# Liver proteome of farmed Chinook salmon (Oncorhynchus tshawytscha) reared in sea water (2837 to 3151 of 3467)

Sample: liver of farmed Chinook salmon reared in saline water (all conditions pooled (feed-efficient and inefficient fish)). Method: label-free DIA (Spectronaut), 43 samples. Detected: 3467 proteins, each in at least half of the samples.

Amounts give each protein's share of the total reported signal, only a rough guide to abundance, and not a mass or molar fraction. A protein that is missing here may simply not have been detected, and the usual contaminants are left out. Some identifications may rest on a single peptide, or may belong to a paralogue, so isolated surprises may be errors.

XP_024269379.1 (lysozyme G-like): 14 ppm; XP_024256268.1 (oxysterol-binding protein-related protein 2-like): 14 ppm; XP_024294287.1 (clathrin heavy chain 1-like isoform X1): 14 ppm; XP_024263789.1 (4F2 cell-surface antigen heavy chain-like): 14 ppm; XP_024279068.1 (twinfilin-1-like): 14 ppm; XP_024280975.1 (cell division cycle and apoptosis regulator protein 1-like): 14 ppm; XP_024266271.1 (double-stranded RNA-specific adenosine deaminase-like, partial): 14 ppm; XP_024261280.1 (lipocalin-like): 14 ppm; XP_024289589.1 (long-chain fatty acid transport protein 1-like isoform X1): 14 ppm; XP_024272777.1 (annexin A1-like): 14 ppm; XP_024283871.1 (vesicle-associated membrane protein-associated protein B-like): 14 ppm; XP_024256560.1 (chromodomain-helicase-DNA-binding protein 4-like): 14 ppm; XP_024270807.1 (vasodilator-stimulated phosphoprotein-like isoform X1): 14 ppm; XP_024281557.1 (glycogenin-2-like): 14 ppm; XP_024270959.1 (rab3 GTPase-activating protein catalytic subunit-like): 14 ppm; XP_024255661.1 (ubiquinone biosynthesis O-methyltransferase, mitochondrial-like isoform X1): 14 ppm.
XP_024299632.1 (ras association domain-containing protein 6-like): 14 ppm; XP_024280590.1 (calcium/calmodulin-dependent protein kinase type II subunit gamma isoform X1): 14 ppm; XP_024286407.1 (copper transport protein ATOX1-like): 14 ppm; XP_024263088.1 (band 4.1-like protein 3): 14 ppm; XP_024298903.1 (sialate O-acetylesterase): 14 ppm; XP_024263440.1 (mitochondrial glutamate carrier 1-like): 14 ppm; XP_024275971.1 (NAD-dependent protein deacylase sirtuin-5, mitochondrial isoform X1): 14 ppm; XP_024245360.1 (nck-associated protein 1 isoform X1): 14 ppm; XP_024290010.1 (laminin subunit alpha-3-like): 14 ppm; XP_024297717.1 (probable signal peptidase complex subunit 2): 14 ppm; XP_024229031.1 (1-phosphatidylinositol 4,5-bisphosphate phosphodiesterase beta-3 isoform X1): 14 ppm; XP_024282890.1 (alkaline phosphatase-like): 14 ppm; XP_024275597.1 (heterogeneous nuclear ribonucleoprotein Q-like isoform X1): 14 ppm; XP_024229244.1 (prefoldin subunit 2-like): 14 ppm; XP_024262755.1 (L-threonine 3-dehydrogenase, mitochondrial-like): 14 ppm; XP_024252001.1 (basic salivary proline-rich protein 1-like): 14 ppm.
XP_024286005.1 (dehydrogenase/reductase SDR family member 7-like): 14 ppm; XP_024251027.1 (protein tyrosine phosphatase type IVA 2-like): 14 ppm; XP_024253784.1 (syntaxin-5-like): 14 ppm; XP_024262067.1 (coiled-coil domain-containing protein 58): 14 ppm; XP_024244395.1 (ubiquitin carboxyl-terminal hydrolase isozyme L3): 14 ppm; XP_024282720.1 (opioid growth factor receptor-like protein 1): 14 ppm; XP_024296903.1 (wiskott-Aldrich syndrome protein family member 2-like): 14 ppm; XP_024286686.1 (ribosome-recycling factor, mitochondrial): 14 ppm, seen in 42 of 43; XP_024234924.1 (ubiquitin-conjugating enzyme E2 variant 3-like): 14 ppm; XP_024287862.1 (cullin-5 isoform X1): 14 ppm; XP_024281191.1 (constitutive coactivator of PPAR-gamma-like protein 2): 14 ppm; XP_024264716.1 (BRCA2 and CDKN1A-interacting protein, partial): 14 ppm; XP_024262170.1 (dual specificity mitogen-activated protein kinase kinase 2-like): 14 ppm; XP_024294220.1 (ATPase family AAA domain-containing protein 1-A-like): 14 ppm; XP_024300423.1 (unconventional myosin-Ic-like): 14 ppm; XP_024231784.1 (YTH domain-containing family protein 1-like isoform X1): 14 ppm.
XP_024236531.1 (protein transport protein Sec61 subunit alpha): 14 ppm; XP_024259753.1 (glucosylceramidase isoform X1): 14 ppm; XP_024262254.1 (catenin delta-1-like): 14 ppm; XP_024243308.1 (glucose-6-phosphatase-like): 14 ppm; XP_024261006.1 (poly): 14 ppm; XP_024297329.1 (putative deoxyribonuclease TATDN1): 14 ppm; XP_024255900.1 (caspase-7-like): 14 ppm; XP_024273437.1 (serine/arginine-rich splicing factor 9-like): 13 ppm; XP_024264095.1 (dysferlin-like, partial): 13 ppm; XP_024293896.1 (BMP-2-inducible protein kinase-like): 13 ppm; XP_024276676.1 (actin-like protein 6A isoform X1): 13 ppm; XP_024283247.1 (tRNA (guanine-N(7)-)-methyltransferase-like isoform X1): 13 ppm; XP_024248304.1 (protein LYRIC-like isoform X1): 13 ppm; XP_024249838.1 (pigment epithelium-derived factor-like): 13 ppm; XP_024301475.1 (von Willebrand factor A domain-containing protein 5A-like): 13 ppm, seen in 36 of 43; XP_024273396.1 (RNA-binding protein EWS-like isoform X1): 13 ppm.
XP_024282871.1 (eukaryotic translation initiation factor 4 gamma 3-like isoform X1): 13 ppm; XP_024236626.1 (3-phosphoinositide-dependent protein kinase 1-like): 13 ppm; XP_024286301.1 (thioredoxin-related transmembrane protein 1-like): 13 ppm; XP_024256373.1 (serine/threonine-protein kinase Nek9-like): 13 ppm; XP_024256022.1 (creatine kinase, testis isozyme-like): 13 ppm; XP_024251994.1 (26S proteasome non-ATPase regulatory subunit 4 isoform X1): 13 ppm; XP_024287430.1 (non-histone chromosomal protein HMG-14-like): 13 ppm; XP_024259412.1 (nodal modulator 1-like): 13 ppm; XP_024293499.1 (CAAX prenyl protease 1 homolog isoform X2): 13 ppm; XP_024264549.1 (uncharacterized protein C18orf19 homolog B-like): 13 ppm; XP_024259252.1 (abl interactor 1-like): 13 ppm; XP_024299002.1 (importin subunit alpha-3-like): 13 ppm; XP_024230321.1 (thiamin pyrophosphokinase 1): 13 ppm; XP_024274610.1 (ubiquitin carboxyl-terminal hydrolase 47-like isoform X1): 13 ppm, seen in 42 of 43; XP_024298535.1 (U2 small nuclear ribonucleoprotein B''-like): 13 ppm; XP_024265357.1 (BTB/POZ domain-containing protein KCTD12-like): 13 ppm.
XP_024238873.1 (eukaryotic translation initiation factor 4E-1A): 13 ppm; XP_024232719.1 (aldose reductase-related protein 2-like): 13 ppm; XP_024253401.1 (myeloperoxidase-like): 13 ppm, seen in 41 of 43; XP_024291943.1 (Golgi reassembly-stacking protein 2-like): 13 ppm; XP_024233780.1 (plasminogen-like): 13 ppm; XP_024263043.1 (very long-chain acyl-CoA synthetase-like): 13 ppm; XP_024288828.1 (zinc finger CCCH domain-containing protein 7B-like): 13 ppm; XP_024228868.1 (regulator of nonsense transcripts 2-like): 13 ppm; XP_024256189.1 (uncharacterized protein LOC112233048 isoform X1): 13 ppm; XP_024240962.1 (uncharacterized protein LOC112222401): 13 ppm; XP_024239642.1 (signal transducer and activator of transcription 6-like): 13 ppm; XP_024252880.1 (U4/U6 small nuclear ribonucleoprotein Prp4): 13 ppm; XP_024264159.1 (lamin-L(III)-like): 13 ppm; XP_024234403.1 (transmembrane protein 214): 13 ppm; XP_024259285.1 (protein FAM49B-like): 13 ppm; XP_024247091.1 (THO complex subunit 1 isoform X1): 13 ppm.
XP_024229159.1 (lysophospholipid acyltransferase LPCAT4-like): 13 ppm; XP_024266991.1 (fatty-acid amide hydrolase 2-A-like): 13 ppm; XP_024266648.1 (tumor necrosis factor alpha-induced protein 8-like protein 3): 13 ppm; XP_024231220.1 (serine/threonine-protein kinase 38-like isoform X1): 13 ppm; XP_024237893.1 (trafficking protein particle complex subunit 13 isoform X1): 13 ppm; XP_024231886.1 (C4b-binding protein alpha chain-like isoform X1): 13 ppm; XP_024245969.1 (WASH complex subunit 4 isoform X1): 13 ppm; XP_024291958.1 (serine/arginine-rich splicing factor 6-like): 13 ppm; XP_024292753.1 (prostaglandin reductase 2-like): 13 ppm; XP_024256605.1 (proteasome subunit beta type-6-B like protein-like): 13 ppm; XP_024244135.1 (serine protease HTRA2, mitochondrial-like): 12 ppm; XP_024247932.1 (coiled-coil and C2 domain-containing protein 1B isoform X1): 12 ppm; XP_024264708.1 (prestin): 12 ppm; XP_024250404.1 (choline-phosphate cytidylyltransferase B-like isoform X1): 12 ppm, seen in 42 of 43; XP_024251530.1 (SNARE-associated protein Snapin-like isoform X2): 12 ppm; XP_024281492.1 (dipeptidyl peptidase 4-like): 12 ppm.
XP_024285348.1 (cullin-4B-like isoform X1): 12 ppm; XP_024294482.1 (translation initiation factor eIF-2B subunit alpha-like): 12 ppm; XP_024298143.1 (nuclear pore complex protein Nup133): 12 ppm; XP_024228537.1 (methionine aminopeptidase 2): 12 ppm; XP_024237105.1 (DNA topoisomerase 1-like isoform X1): 12 ppm; XP_024293487.1 (saposin-C-like): 12 ppm, seen in 40 of 43; XP_024244761.1 (neurabin-1-like isoform X1): 12 ppm; XP_024290116.1 (SH3 domain and tetratricopeptide repeat-containing protein 1-like isoform X1): 12 ppm; XP_024276201.1 (60S ribosomal protein L7-like 1): 12 ppm; XP_024278230.1 (serine/threonine-protein kinase N2-like): 12 ppm; XP_024273074.1 (sarcoplasmic/endoplasmic reticulum calcium ATPase 2-like isoform X1): 12 ppm; XP_024285036.1 (disks large homolog 3-like): 12 ppm; XP_024251760.1 (ras-related protein Rab-5A): 12 ppm, seen in 42 of 43; XP_024271599.1 (tetratricopeptide repeat protein 37): 12 ppm; XP_024268088.1 (choline-phosphate cytidylyltransferase A-like isoform X1): 12 ppm; XP_024234989.1 (kelch domain-containing protein 4): 12 ppm.
XP_024263438.1 (bifunctional epoxide hydrolase 2-like): 12 ppm; XP_024229790.1 (cytoskeleton-associated protein 4-like): 12 ppm; XP_024282146.1 (RNA-binding protein 12): 12 ppm; XP_024237536.1 (poly(ADP-ribose) glycohydrolase-like): 12 ppm; XP_024291515.1 (serine/arginine repetitive matrix protein 2-like): 12 ppm; XP_024285129.1 (FACT complex subunit SSRP1-like): 12 ppm; XP_024246197.1 (phospholipase B-like 1): 12 ppm; XP_024275820.1 (Golgi-associated PDZ and coiled-coil motif-containing protein-like isoform X1): 12 ppm; XP_024255676.1 (nascent polypeptide-associated complex subunit alpha-like isoform X1): 12 ppm; XP_024232165.1 (emerin-like): 12 ppm; XP_024272160.1 (ras-related protein Rab-5B-like): 12 ppm; XP_024268915.1 (protein unc-45 homolog A-like): 12 ppm; XP_024230159.1 (mycophenolic acid acyl-glucuronide esterase, mitochondrial-like isoform X1): 12 ppm; XP_024242148.1 (galactokinase isoform X2): 12 ppm; XP_024300750.1 (cullin-5-like): 12 ppm; XP_024276926.1 (guanidinoacetate N-methyltransferase): 12 ppm.
XP_024253700.1 (sperm-associated antigen 7): 12 ppm; XP_024241977.1 (alpha-N-acetylgalactosaminidase-like): 12 ppm; XP_024289072.1 (polymerase delta-interacting protein 3-like isoform X1): 12 ppm; XP_024242995.1 (exportin-5-like): 12 ppm; XP_024239069.1 (EH domain-containing protein 1-like): 12 ppm; XP_024300579.1 (vitamin K-dependent protein S-like): 12 ppm, seen in 42 of 43; XP_024260455.1 (glycogenin-1-like isoform X1): 12 ppm; XP_024290456.1 (cyclin-dependent kinase 6-like): 12 ppm; XP_024257219.1 (dual specificity mitogen-activated protein kinase kinase 4-like isoform X1): 12 ppm; XP_024228748.1 (conserved oligomeric Golgi complex subunit 5): 12 ppm; XP_024286773.1 (peptidylprolyl isomerase domain and WD repeat-containing protein 1): 12 ppm; XP_024270062.1 (insulin-like growth factor-binding protein complex acid labile subunit): 12 ppm; XP_024263430.1 (cingulin-like): 12 ppm; XP_024287228.1 (non-histone chromosomal protein HMG-14A-like): 12 ppm; XP_024263893.1 (non-muscle caldesmon-like): 12 ppm, seen in 42 of 43; XP_024279076.1 (serine/threonine-protein phosphatase 6 regulatory subunit 3-like isoform X1): 12 ppm.
XP_024278673.1 (oxygen-dependent coproporphyrinogen-III oxidase, mitochondrial-like): 12 ppm; XP_024255186.1 (chromatin target of PRMT1 protein-like isoform X1): 11 ppm; XP_024286646.1 (UV excision repair protein RAD23 homolog B-like): 11 ppm; XP_024234373.1 (extended synaptotagmin-1-like): 11 ppm; XP_024254391.1 (pre-mRNA-processing factor 19-like): 11 ppm; XP_024242451.1 (vacuolar-sorting protein SNF8): 11 ppm; XP_024297435.1 (carcinoembryonic antigen-related cell adhesion molecule 5-like): 11 ppm; XP_024282959.1 (F-box only protein 2): 11 ppm; XP_024240889.1 (catechol O-methyltransferase-like): 11 ppm; XP_024255841.1 (39S ribosomal protein S30, mitochondrial): 11 ppm; XP_024234685.1 (nucleobindin-2-like isoform X1): 11 ppm; XP_024276858.1 (microtubule-associated protein 1S-like isoform X1): 11 ppm; XP_024261918.1 (probable ATP-dependent RNA helicase DDX6): 11 ppm; XP_024300248.1 (elongation factor G, mitochondrial): 11 ppm; XP_024286572.1 (UDP-glucuronosyltransferase 2A3-like): 11 ppm; XP_024286963.1 (glycolipid transfer protein-like): 11 ppm.
XP_024285199.1 (nuclear cap-binding protein subunit 1-like isoform X1): 11 ppm; XP_024264817.1 (alpha-actinin-1-like): 11 ppm; XP_024233259.1 (periodic tryptophan protein 1 homolog): 11 ppm; XP_024267273.1 (probable serine carboxypeptidase CPVL): 11 ppm; XP_024247890.1 (annexin A13): 11 ppm; XP_024245866.1 (U3 small nucleolar RNA-associated protein 18 homolog): 11 ppm; XP_024297644.1 (plectin-like isoform X1): 11 ppm; XP_024240534.1 (charged multivesicular body protein 4b-like): 11 ppm; XP_024293938.1 (transcriptional activator protein Pur-beta-like): 11 ppm; XP_024265628.1 (pyruvate dehydrogenase phosphatase regulatory subunit, mitochondrial-like, partial): 11 ppm; XP_024262809.1 (signal recognition particle receptor subunit beta-like): 11 ppm; XP_024251836.1 (prolyl endopeptidase-like): 11 ppm; XP_024271697.1 (glutaryl-CoA dehydrogenase, mitochondrial-like): 11 ppm; XP_024283136.1 (ER membrane protein complex subunit 3): 11 ppm; XP_024273849.1 (phosphoglucomutase-like protein 5): 11 ppm; XP_024244366.1 (poly): 11 ppm.
XP_024236309.1 (erythrocyte band 7 integral membrane protein-like): 11 ppm; XP_024255843.1 (flavin reductase (NADPH)-like): 11 ppm; XP_024242429.1 (CDK5 regulatory subunit-associated protein 3): 11 ppm; XP_024274560.1 (haptoglobin-like): 11 ppm; XP_024263550.1 (PEST proteolytic signal-containing nuclear protein): 11 ppm; XP_024299098.1 (N-alpha-acetyltransferase 40): 11 ppm; XP_024290822.1 (ATP-binding cassette sub-family F member 2-like): 11 ppm; XP_024253360.1 (stomatin-like protein 2, mitochondrial isoform X1): 11 ppm; XP_024267096.1 (glycerol kinase-like): 11 ppm; XP_024299175.1 (peroxisome biogenesis factor 6): 11 ppm; XP_024239332.1 (cysteine and glycine-rich protein 1-like): 11 ppm, seen in 41 of 43; XP_024254010.1 (jeltraxin-like): 11 ppm, seen in 42 of 43; XP_024231036.1 (interferon-related developmental regulator 2-like isoform X1): 11 ppm; XP_024297083.1 (3-oxoacyl-[acyl-carrier-protein] synthase, mitochondrial-like): 11 ppm; XP_024232594.1 (extended synaptotagmin-1-like): 11 ppm; XP_024298627.1 (cytochrome P450 2B4-like): 11 ppm.
XP_024253669.1 (symplekin isoform X1): 11 ppm; XP_024292068.1 (translation initiation factor eIF-2B subunit epsilon): 11 ppm; XP_024245252.1 (uncharacterized protein LOC112225485): 11 ppm, seen in 39 of 43; XP_024255823.1 (glycine dehydrogenase (decarboxylating), mitochondrial-like): 11 ppm, seen in 42 of 43; XP_024235176.1 (ran-binding protein 10-like isoform X1): 11 ppm; XP_024275145.1 (cingulin-like protein 1): 11 ppm; XP_024268428.1 (plasma membrane calcium-transporting ATPase 1-like isoform X1): 11 ppm; XP_024293546.1 (mitochondrial basic amino acids transporter-like isoform X1): 11 ppm; XP_024254638.1 (RNA-binding protein 20-like): 11 ppm; XP_024283055.1 (interferon regulatory factor 6): 11 ppm; XP_024272645.1 (queuosine salvage protein-like): 11 ppm; XP_024292762.1 (gephyrin-like): 11 ppm; XP_024286558.1 (sorting nexin-18-like): 11 ppm; XP_024236922.1 (exosome RNA helicase MTR4): 10 ppm; XP_024273876.1 (G protein-coupled receptor kinase 5-like isoform X1): 10 ppm; XP_024268418.1 (pleckstrin homology domain-containing family A member 6 isoform X1): 10 ppm.
XP_024288789.1 (nucleoside diphosphate kinase A-like): 10 ppm; XP_024280738.1 (uncharacterized protein LOC112253056): 10 ppm; XP_024268181.1 (protein phosphatase 1 regulatory subunit 37-like isoform X1): 10 ppm; XP_024262820.1 (cleavage stimulation factor subunit 3): 10 ppm; XP_024234547.1 (mixed lineage kinase domain-like protein isoform X1): 10 ppm; XP_024290126.1 (dynactin subunit 1-like): 10 ppm; XP_024262456.1 (nucleoporin SEH1-like): 10 ppm; XP_024291667.1 (cyclin-dependent-like kinase 5): 10 ppm; XP_024258320.1 (peptidyl-prolyl cis-trans isomerase FKBP8-like): 10 ppm; XP_024299567.1 (interferon-induced protein 44-like): 10 ppm; XP_024284551.1 (UBX domain-containing protein 1-like): 10 ppm; XP_024265636.1 (long-chain-fatty-acid--CoA ligase ACSBG2-like isoform X1): 10 ppm, seen in 42 of 43; XP_024274941.1 (proteoglycan 4-like isoform X1): 10 ppm; XP_024238929.1 (importin-9): 10 ppm; XP_024267820.1 (histone-arginine methyltransferase CARM1): 10 ppm; XP_024253855.1 (trimethyllysine dioxygenase, mitochondrial isoform X1): 10 ppm.
XP_024272217.1 (selenocysteine lyase): 10 ppm; XP_024228880.1 (serine-threonine kinase receptor-associated protein-like): 10 ppm; XP_024277639.1 (OCIA domain-containing protein 1): 10 ppm; XP_024271259.1 (vacuolar protein sorting-associated protein 53 homolog isoform X1): 10 ppm; XP_024274889.1 (protein lin-7 homolog C): 10 ppm; XP_024264223.1 (ER degradation-enhancing alpha-mannosidase-like protein 3 isoform X1): 10 ppm; XP_024232032.1 (cyclin-dependent kinase 4-like): 10 ppm, seen in 41 of 43; XP_024234537.1 (protein MON2 homolog): 10 ppm; XP_024273595.1 (armadillo repeat protein deleted in velo-cardio-facial syndrome isoform X1): 10 ppm; XP_024248225.1 (death-associated protein 1): 10 ppm; XP_024261804.1 (mimecan-like isoform X1): 10 ppm; XP_024267307.1 (metastasis-associated in colon cancer protein 1): 10 ppm; XP_024280826.1 (transmembrane protein 254): 10 ppm; XP_024281536.1 (CCR4-NOT transcription complex subunit 9 isoform X1): 10 ppm; XP_024272979.1 (FK506-binding protein 15-like isoform X1): 10 ppm; XP_024244093.1 (1-acyl-sn-glycerol-3-phosphate acyltransferase epsilon isoform X1): 10 ppm.
XP_024265428.1 (basement membrane-specific heparan sulfate proteoglycan core protein-like): 10 ppm; XP_024293802.1 (general vesicular transport factor p115-like): 10 ppm; XP_024273135.1 (C-type lectin domain family 4 member E-like isoform X2): 10 ppm; XP_024271848.1 (serine/threonine-protein phosphatase 6 regulatory subunit 2-like isoform X1): 9.9 ppm; XP_024301354.1 (folate receptor gamma): 9.9 ppm; XP_024266273.1 (probable ubiquitin carboxyl-terminal hydrolase FAF-X isoform X1): 9.9 ppm, seen in 42 of 43; XP_024250550.1 (ras-related protein Rab-1B-like): 9.9 ppm; XP_024266358.1 (RAD50-interacting protein 1): 9.9 ppm; XP_024289418.1 (RUS1 family protein C16orf58 homolog): 9.8 ppm; XP_024256387.1 (NPC intracellular cholesterol transporter 2-like): 9.8 ppm; XP_024235664.1 (adenosine deaminase 2-A-like): 9.8 ppm; XP_024260956.1 (serine/threonine-protein kinase 3-like): 9.8 ppm; XP_024260079.1 (cytoplasmic FMR1-interacting protein 1 homolog, partial): 9.8 ppm; XP_024294769.1 (eIF-2-alpha kinase activator GCN1-like): 9.8 ppm; XP_024247949.1 (transcription factor BTF3 homolog 4-like): 9.7 ppm; XP_024291620.1 (microtubule-associated protein RP/EB family member 2-like isoform X1): 9.7 ppm.
XP_024254859.1 (rho GTPase-activating protein 1-like): 9.7 ppm; XP_024270905.1 (trafficking protein particle complex subunit 8-like isoform X1): 9.7 ppm; XP_024240937.1 (peptidyl-prolyl cis-trans isomerase FKBP1A-like): 9.7 ppm; XP_024256265.1 (microtubule-associated protein RP/EB family member 1-like): 9.6 ppm; XP_024242105.1 (uncharacterized protein LOC112223347): 9.6 ppm; XP_024276556.1 (serine/threonine-protein phosphatase 2A 56 kDa regulatory subunit gamma isoform-like isoform X1): 9.6 ppm; XP_024293794.1 (interferon-induced very large GTPase 1-like): 9.6 ppm; XP_024231314.1 (brefeldin A-inhibited guanine nucleotide-exchange protein 2 isoform X1): 9.5 ppm; XP_024245590.1 (beta-galactosidase-like): 9.5 ppm; XP_024255623.1 (ATP-dependent Clp protease proteolytic subunit, mitochondrial-like): 9.5 ppm; XP_024277314.1 (leucine-rich repeat-containing protein 40 isoform X1): 9.5 ppm; XP_024260633.1 (phosphoglucomutase-like protein 5): 9.5 ppm; XP_024268658.1 (REST corepressor 1-like): 9.5 ppm; XP_024282174.1 (mitochondrial import receptor subunit TOM34-like): 9.4 ppm; XP_024230899.1 (IQ motif and SEC7 domain-containing protein 1-like isoform X1): 9.4 ppm; XP_024229789.1 (UHRF1-binding protein 1-like): 9.4 ppm.
XP_024301733.1 (golgin subfamily B member 1-like isoform X1): 9.4 ppm; XP_024287578.1 (protein FAM114A2-like): 9.3 ppm; XP_024239981.1 (uncharacterized protein LOC112221837): 9.3 ppm; XP_024298858.1 (small nuclear ribonucleoprotein Sm D2): 9.3 ppm; XP_024285466.1 (WD repeat-containing protein 43-like): 9.3 ppm; XP_024299298.1 (microtubule-actin cross-linking factor 1-like): 9.3 ppm; XP_024261532.1 (cystathionine beta-synthase-like): 9.2 ppm; XP_024237250.1 (lysozyme C): 9.1 ppm; XP_024259025.1 (stromal membrane-associated protein 1-like): 9.1 ppm; XP_024242821.1 (acyl-CoA-binding domain-containing protein 5-like isoform X1): 9.1 ppm; XP_024241491.1 (protein DEK-like isoform X1): 9 ppm; XP_024278310.1 (unconventional myosin-If-like): 9 ppm; XP_024285350.1 (lysosome-associated membrane glycoprotein 2-like isoform X1): 9 ppm; XP_024264617.1 (N-acyl-phosphatidylethanolamine-hydrolyzing phospholipase D): 9 ppm; XP_024246936.1 (uncharacterized protein LOC112226686 isoform X1): 9 ppm; XP_024264005.1 (mitochondrial Rho GTPase 1-A-like): 9 ppm.
XP_024279280.1 (enhancer of mRNA-decapping protein 4-like isoform X1): 9 ppm; XP_024292434.1 (pleiotropic regulator 1-like): 8.9 ppm; XP_024266801.1 (COP9 signalosome complex subunit 2-like): 8.9 ppm; XP_024285216.1 (spermatogenesis-associated protein 5 isoform X3): 8.9 ppm; XP_024246813.1 (apolipoprotein A-IV-like): 8.9 ppm; XP_024298402.1 (mitochondrial fission factor-like isoform X1): 8.9 ppm, seen in 42 of 43; XP_024259840.1 (pre-mRNA-splicing factor SYF1-like): 8.8 ppm; XP_024284762.1 (nucleotide exchange factor SIL1): 8.8 ppm; XP_024239100.1 (transcriptional activator protein Pur-alpha-like): 8.8 ppm; XP_024269475.1 (secernin-2-like isoform X1): 8.7 ppm; XP_024263144.1 (double-stranded RNA-specific adenosine deaminase-like, partial): 8.7 ppm.